Title: Caenorhabditis elegans Exportin-2 (xpo-2)

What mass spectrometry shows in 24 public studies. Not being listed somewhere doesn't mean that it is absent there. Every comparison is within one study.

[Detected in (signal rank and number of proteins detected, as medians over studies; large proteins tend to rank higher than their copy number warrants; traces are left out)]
embryo	#360 of 1900 (1 study)
young adult	#830 of 5200 (2 studies, 540 to 1100)
dauer larva	#790 of 3100 (1 study)
whole animal	#1100 of 4700 (4 studies, 630 to 1800)
whole body	#1200 of 4700 (7 studies, 390 to 2200)
larva	#1000 of 3300 (1 study)
whole organism	#1400 of 4500 (5 studies, 1200 to 2000)
gonad	#1600 of 2700 (1 study)

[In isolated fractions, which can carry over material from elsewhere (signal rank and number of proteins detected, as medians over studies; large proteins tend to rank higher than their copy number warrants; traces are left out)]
whole animal, insoluble fraction	#730 of 3900 (1 study)

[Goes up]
insoluble fraction of lysate from non-synchronized hsp-17 deletion Caenorhabditis elegans heated at 37 °C; added Sip1 vs no added chaperone: 1.7x (n=4)

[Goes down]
soluble fraction of lysate from non-synchronized hsp-17 deletion Caenorhabditis elegans heated at 37 °C; added Sip1 vs no added chaperone: 2.2x (n=4)
whole adult C. elegans worms; daf-2(e1370) vs wild type, both at day 15 of adulthood: 2.6x (n=4)

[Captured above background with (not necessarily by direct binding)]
antiserum co-immunoprecipitations from lysate of mixed-stage Caenorhabditis elegans worms; Sip1 pull-down vs pre-immune serum control, at 20 °C: 3.4x (n=3)
antiserum co-immunoprecipitations from lysate of mixed-stage Caenorhabditis elegans worms; Hsp16.2 pull-down vs pre-immune serum control, at 20 °C: 4.8x (n=3)
anti-GFP immunoprecipitates from Caenorhabditis elegans animals; ENDU-2::EGFP pull-down vs control pull-down: quantified only in ENDU-2 IP (n=2)

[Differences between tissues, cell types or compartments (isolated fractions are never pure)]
Caenorhabditis elegans; gonad vs intestine, tissue pooled from five worms: 38x higher (n=4)